Title: CALCOCO1 (calcium binding and coiled-coil domain 1), Sus scrofa

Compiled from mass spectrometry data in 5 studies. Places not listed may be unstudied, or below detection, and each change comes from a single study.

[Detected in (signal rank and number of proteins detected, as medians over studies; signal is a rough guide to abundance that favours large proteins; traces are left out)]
• caudate nucleus — #1600 of 5100 (1 study)
• anterior pituitary cells — #2000 of 6400 (1 study)
• cerebral cortex — #2100 of 4600 (1 study)
• pancreatic ductal organoids — #3800 of 8300 (1 study)
• longissimus dorsi muscle — #3400 of 5100 (1 study)
• left ventricle — #3400 of 5000 (1 study)
• right ventricle — #3500 of 5000 (1 study)

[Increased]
• 6 months vs 0 months old, small-body Lijiang pigs, in longissimus dorsi muscle of small-body Lijiang pigs: 1.6-fold (n=3)